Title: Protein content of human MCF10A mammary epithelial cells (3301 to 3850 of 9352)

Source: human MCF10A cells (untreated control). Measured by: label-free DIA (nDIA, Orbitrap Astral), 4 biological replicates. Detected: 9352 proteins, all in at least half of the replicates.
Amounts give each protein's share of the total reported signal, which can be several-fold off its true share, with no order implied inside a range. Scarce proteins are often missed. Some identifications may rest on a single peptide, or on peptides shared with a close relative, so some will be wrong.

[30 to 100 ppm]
gene,accession
ABHD11,Q8NFV4
ADA,P00813
ADAM17,P78536
ADPGK,Q9BRR6
AGO1,Q9UL18
AKAP13,Q12802
AKT1,P31749
AKT1S1,Q96B36
ALG2,Q9H553
ANXA6,P08133
AP1G2,O75843
ARFGAP3,Q9NP61
ARHGEF16,Q5VV41
ARID1A,O14497
ARIH1,Q9Y4X5
ARMC6,Q6NXE6
ASL,P04424
ATP6AP1,Q15904
ATP6V1B1,P15313
AUH,Q13825
BACC1,Q8IXM2
BCAS2,O75934
BCKDHA,P12694
BCR,P11274
BIRC6,Q9NR09
BOLA1,Q9Y3E2
BRCC3,P46736
BRD4,O60885
BRK1,Q8WUW1
BUD31,P41223
C17orf75,Q9HAS0
CARMIL1,Q5VZK9
CBL,P22681
CD55,P08174
CDH13,P55290
CDKN2AIP,Q9NXV6
CEPT1,Q9Y6K0
CES1,P23141
CETN2,P41208
CHCHD1,Q96BP2
CHMP6,Q96FZ7
CLDN7,O95471
CLIP1,P30622
CLMN,Q96JQ2
COG2,Q14746
COG4,Q9H9E3
COG7,P83436
COQ5,Q5HYK3
CRAT,P43155
CXorf38,Q8TB03
DCAF7,P61962
DCTN6,O00399
DDX10,Q13206
DENND2A,Q9ULE3
DIAPH2,O60879
DIDO1,Q9BTC0
DNAJB4,Q9UDY4
DNAJC13,O75165
DPH1,Q9BZG8
DPH5,Q9H2P9
DTX3L,Q8TDB6
DUSP12,Q9UNI6
EARS2,Q5JPH6
EHBP1,Q8NDI1
ENDOD1,O94919
EPN1,Q9Y6I3
EPS8L1,Q8TE68
ERGIC2,Q96RQ1
ESRRB,O95718
ETFDH,Q16134
EXOSC5,Q9NQT4
EXOSC7,Q15024
FAT2,Q9NYQ8
FRG1,Q14331
FUCA1,P04066
GBP2,P32456
GCC1,Q96CN9
GEMIN4,P57678
GGCX,P38435
GGPS1,O95749
GOLGA7,Q7Z5G4
GOLGB1,Q14789
GPC1,P35052
GPHN,Q9NQX3
GRIPAP1,Q4V328
GTF3C3,Q9Y5Q9
GTF3C5,Q9Y5Q8
HDHD2,Q9H0R4
HESX1,Q9UBX0
HIF1AN,Q9NWT6
HNRNPLL,Q8WVV9
HOMER3,Q9NSC5
HS1BP3,Q53T59
HTATSF1,O43719
IAH1,Q2TAA2
IKBKG,Q9Y6K9
IMPACT,Q9P2X3
INPP5F,Q9Y2H2
ITGA5,P08648
ITSN1,Q15811
KIF1C,O43896
KRT6B,P04259
LDLRAP1,Q5SW96
LIG1,P18858
LLPH,Q9BRT6
LRP1,Q07954
LUZP1,Q86V48
LYN,P07948
LZTFL1,Q9NQ48
MAN2C1,Q9NTJ4
MAP2K3,P46734
MAP7D1,Q3KQU3
MAPK8IP3,Q9UPT6
MAPKAPK2,P49137
MBLAC2,Q68D91
MDP1,Q86V88
MED1,Q15648
MFSD10,Q14728
MINK1,Q8N4C8
MRM3,Q9HC36
MRPL28,Q13084
MRPS5,P82675
MTPAP,Q9NVV4
MYD88,Q99836
NACC1,Q96RE7
NAIP,Q13075
NAV3,Q8IVL0
NECTIN2,Q92692
NFIC,P08651
NOL9,Q5SY16
NOP9,Q86U38
NRM,Q8IXM6
NUP58,Q9BVL2
NVL,O15381
OCRL,Q01968
OPTN,Q96CV9
OSBPL3,Q9H4L5
OSBPL8,Q9BZF1
OTUD4,Q01804
P3H1,Q32P28
P3H2,Q8IVL5
PAK1IP1,Q9NWT1
PATL1,Q86TB9
PBRM1,Q86U86
PCCA,P05165
PDZD11,Q5EBL8
PEX3,P56589
PHLDB2,Q86SQ0
PI4K2A,Q9BTU6
PIGK,Q92643
PIGT,Q969N2
PIK3R1,P27986
PLEKHA5,Q9HAU0
PLEKHF2,Q9H8W4
POLD1,P28340
POLD3,Q15054
POLR3A,O14802
PPIG,Q13427
PPIL3,Q9H2H8
PPM1F,P49593
PRCP,P42785
PRKCD,Q05655
PRKD2,Q9BZL6
PRPF38A,Q8NAV1
PTGR3,Q8N4Q0
PTPN6,P29350
PYCR3,Q53H96
RAB4B,P61018
RAD21,O60216
RANBP17,Q9H2T7
RBBP9,O75884
RBFOX2,O43251
RBM5,P52756
REEP3,Q6NUK4
RNF126,Q9BV68
RNF40,O75150
RPS6KA4,O75676
RRP7A,Q9Y3A4
RTF2,Q9BY42
SBNO1,A3KN83
SELENOF,O60613
SGSH,P51688
SHOC2,Q9UQ13
SLC35F6,Q8N357
SLC38A1,Q9H2H9
SLC44A1,Q8WWI5
SMARCC2,Q8TAQ2
SMYD5,Q6GMV2
SNX17,Q15036
SPAG7,O75391
STK38,Q15208
SUN1,O94901
SURF6,O75683
SUSD2,Q9UGT4
TACC1,O75410
TAMM41,Q96BW9
TAP2,Q03519
TBC1D2,Q9BYX2
TBC1D23,Q9NUY8
TEX10,Q9NXF1
TIMM9,Q9Y5J7
TLE1,Q04724
TMED1,Q13445
TMEM201,Q5SNT2
TOM1L2,Q6ZVM7
TP53I11,O14683
TRAPPC4,Q9Y296
TRAPPC5,Q8IUR0
TRIP4,Q15650
TRMT6,Q9UJA5
UACA,Q9BZF9
UFSP2,Q9NUQ7
UNC119B,A6NIH7
VPS18,Q9P253
WDR44,Q5JSH3
WDR74,Q6RFH5
XRN1,Q8IZH2
ZFP36L2,P47974

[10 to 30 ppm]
gene,protein id
AAK1,Q2M2I8
ABCC3,O15438
ACAP2,Q15057
ACBD5,Q5T8D3
ACOT8,O14734
ACP2,P11117
ACSL6,Q9UKU0
ACTR10,Q9NZ32
ACTR1B,P42025
ADAM9,Q13443
ADNP,Q9H2P0
AFF3,P51826
AFG2B,Q9BVQ7
AKAP1,Q92667
AKAP8L,Q9ULX6
ALDH16A1,Q8IZ83
ALDH3B1,P43353
ALG1,Q9BT22
ALG9,Q9H6U8
ANAPC4,Q9UJX5
ANKRD28,O15084
AP3B2,Q13367
APLP2,Q06481
ARAP1,Q96P48
ARAP3,Q8WWN8
ARFGEF2,Q9Y6D5
ARHGAP35,Q9NRY4
ARHGEF5,Q12774
ARHGEF7,Q14155
ARPIN,Q7Z6K5
ATF1,P18846
ATPAF1,Q5TC12
BAG5,Q9UL15
BAIAP2L1,Q9UHR4
C2CD5,Q86YS7
C6orf132,Q5T0Z8
CC2D1A,Q6P1N0
CCDC134,Q9H6E4
CDA,P32320
CDC27,P30260
CDC42BPA,Q5VT25
CDK7,P50613
CEBPE,Q15744
CFDP1,Q9UEE9
CGGBP1,Q9UFW8
CGN,Q9P2M7
CHCHD4,Q8N4Q1
CHD1L,Q86WJ1
CHID1,Q9BWS9
CHMP7,Q8WUX9
CLASP2,O75122
CLIC5,Q9NZA1
CMTM6,Q9NX76
CNOT6,Q9ULM6
CNPY3,Q9BT09
COG5,Q9UP83
COQ6,Q9Y2Z9
COQ9,O75208
CORO2A,Q92828
COX15,Q7KZN9
COX20,Q5RI15
CPSF2,Q9P2I0
CPVL,Q9H3G5
CSNK1E,P49674
CTDP1,Q9Y5B0
CTSL,P07711
CTTNBP2NL,Q9P2B4
CUTC,Q9NTM9
CUX1,P39880
CXADR,P78310
DCAF8,Q5TAQ9
DDX51,Q8N8A6
DHFR2,Q86XF0
DHPS,P49366
DHTKD1,Q96HY7
DNAAF10,Q96MX6
DNAJB12,Q9NXW2
DNMT1,P26358
DOCK1,Q14185
DPP7,Q9UHL4
DPYSL5,Q9BPU6
DUS2,Q9NX74
EDC3,Q96F86
EEFSEC,P57772
EGLN1,Q9GZT9
EHBP1L1,Q8N3D4
EIF1,P41567
EMC4,Q5J8M3
EPB41L1,Q9H4G0
EPB41L3,Q9Y2J2
ERAL1,O75616
ERCC2,P18074
ESF1,Q9H501
ESRP2,Q9H6T0
EXD2,Q9NVH0
EXOC1,Q9NV70
EXOC5,O00471
FAM124A,Q86V42
FAM227A,F5H4B4
FAS,P25445
FASTKD5,Q7L8L6
FAT1,Q14517
FBXO3,Q9UK99
FCHO2,Q0JRZ9
FCSK,Q8N0W3
FERMT2,Q96AC1
FLYWCH2,Q96CP2
FMC1,Q96HJ9
FNBP4,Q8N3X1
FRYL,O94915
GABARAPL1,Q9H0R8
GAK,O14976
GALNT7,Q86SF2
GATAD2A,Q86YP4
GIPC3,Q8TF64
GOLGA4,Q13439
GOLGA5,Q8TBA6
GOLM1,Q8NBJ4
GPAA1,O43292
GPR89A/GPR89B,B7ZAQ6
GRK2,P25098
GSK3A,P49840
GTPBP1,O00178
GTPBP6,O43824
HAT1,O14929
HDAC6,Q9UBN7
HDGFL3,Q9Y3E1
HEXIM1,O94992
HINT3,Q9NQE9
HMGCL,P35914
HOOK3,Q86VS8
HSD17B7,P56937
IBA57,Q5T440
IMUP,Q9GZP8
INPP1,P49441
INPP4B,O15327
INTS13,Q9NVM9
IRF2BP1,Q8IU81
ISCU,Q9H1K1
ISG15,P05161
ISOC2,Q96AB3
JMJD6,Q6NYC1
KIAA1191,Q96A73
KRT10,P13645
KRTCAP2,Q8N6L1
LARP7,Q4G0J3
LCMT1,Q9UIC8
LDAH,Q9H6V9
LMAN2L,Q9H0V9
LPCAT1,Q8NF37
LPXN,O60711
LRRC8A,Q8IWT6
MAGOH,P61326
MAN2A1,Q16706
MAPK10,P53779
MAPRE3,Q9UPY8
MARCHF5,Q9NX47
MED23,Q9ULK4
MEF2D,Q14814
MFN2,O95140
MICU1,Q9BPX6
MOCOS,Q96EN8
MRPL57,Q9BQC6
MRPS21,P82921
MT-CO1,P00395
MT-ND2,P03891
MT-ND4,P03905
MTMR2,Q13614
MVB12A,Q96EY5
MYCBP2,O75592
MYO5A,Q9Y4I1
MZT2B,Q6NZ67
NADSYN1,Q6IA69
NCAPG,Q9BPX3
NCAPH,Q15003
NCCRP1,Q6ZVX7
NCOA5,Q9HCD5
NELFE,P18615
NF1,P21359
NKX2-2,O95096
NOL10,Q9BSC4
NOP10,Q9NPE3
NSUN5,Q96P11
NT5DC2,Q9H857
NUDT16,Q96DE0
NUDT4,Q9NZJ9
NUDT4B,A0A024RBG1
NUMBL,Q9Y6R0
OSBPL11,Q9BXB4
OTULIN,Q96BN8
OXSM,Q9NWU1
PAK4,O96013
PBXIP1,Q96AQ6
PDRG1,Q9NUG6
PELO,Q9BRX2
PGGT1B,P53609
PHF2,O75151
PIGS,Q96S52
PIK3R4,Q99570
PKN1,Q16512
PLEKHM2,Q8IWE5
PLSCR1,O15162
POFUT2,Q9Y2G5
POGZ,Q7Z3K3
POLR1A,O95602
POLR1B,Q9H9Y6
POLR2F,P61218
POMP,Q9Y244
POP4,O95707
PPFIA1,Q13136
PPOX,P50336
PPP1R11,O60927
PPP1R2B,Q6NXS1
PPP1R9B,Q96SB3
PPWD1,Q96BP3
PREB,Q9HCU5
PRXL2B,Q8TBF2
PSTPIP2,Q9H939
PTPN14,Q15678
PTPN2,P17706
PTPRF,P10586
PTPRG,P23470
QNG1,Q5T6V5
RAB12,Q6IQ22
RAB23,Q9ULC3
RAB29,O14966
RAB43,Q86YS6
RABEP2,Q9H5N1
RALGAPB,Q86X10
RAP2A,P10114
RBBP5,Q15291
RFC3,P40938
RIPK1,Q13546
RMC1,Q96DM3
RNF14,Q9UBS8
RRAGD,Q9NQL2
RRP8,O43159
RTL8A,Q9BWD3
RWDD1,Q9H446
SCAF1,Q9H7N4
SCAMP2,O15127
SCFD2,Q8WU76
SCLY,Q96I15
SCRN3,Q0VDG4
SCYL1,Q96KG9
SDAD1,Q9NVU7
SDCBP2,Q9H190
SDE2,Q6IQ49
SDF2L1,Q9HCN8
SEC62,Q99442
SELENOH,Q8IZQ5
SERPINE1,P05121
SETD7,Q8WTS6
SH3BP4,Q9P0V3
SLC25A19,Q9HC21
SLC38A2,Q96QD8
SLC43A3,Q8NBI5
SLC7A2,P52569
SLFN5,Q08AF3
SMARCD2,Q92925
SMIM20,Q8N5G0
SPIN1,Q9Y657
SPTLC2,O15270
SPTLC3,Q9NUV7
SRGAP2,O75044
ST14,Q9Y5Y6
STAG1,Q8WVM7
STAU2,Q9NUL3
STK3,Q13188
STRIP1,Q5VSL9
STRN4,Q9NRL3
STX5,Q13190
SUPT4H1,P63272
SUPT6H,Q7KZ85
SURF1,Q15526
TBC1D17,Q9HA65
TBC1D5,Q92609
TBCC,Q15814
TEX2,Q8IWB9
TFIP11,Q9UBB9
TIMM8B,Q9Y5J9
TM9SF1,O15321
TMA16,Q96EY4
TMEM70,Q9BUB7
TP53,P04637
TPBG,Q13641
TPRKB,Q9Y3C4
TRIM26,Q12899
TRIM32,Q13049
TRIM47,Q96LD4
TRIOBP,Q9H2D6
TRUB1,Q8WWH5
TSC22D1,Q15714
TSR3,Q9UJK0
TTC4,O95801
UBE2D1,P51668
UBE2E2,Q96LR5
UBE2G2,P60604
UBE2H,P62256
UBE2Q1,Q7Z7E8
UBE2Z,Q9H832
UBE4B,O95155
UQCC3,Q6UW78
URI1,O94763
USP19,O94966
USP47,Q96K76
USP48,Q86UV5
UTP6,Q9NYH9
VAMP7,P51809
VARS2,Q5ST30
VMA21,Q3ZAQ7
VMP1,Q96GC9
VPS11,Q9H270
VPS28,Q9UK41
VPS35L,Q7Z3J2
VPS36,Q86VN1
WASHC3,Q9Y3C0
WASHC4,Q2M389
WDFY1,Q8IWB7
WDR4,P57081
WDR70,Q9NW82
WDR91,A4D1P6
WRNIP1,Q96S55
YIPF3,Q9GZM5
YRDC,Q86U90
YTHDC2,Q9H6S0
ZBTB8OS,Q8IWT0
ZC3H18,Q86VM9
ZDHHC5,Q9C0B5
ZFAND6,Q6FIF0
ZFP91,Q96JP5
ZNF622,Q969S3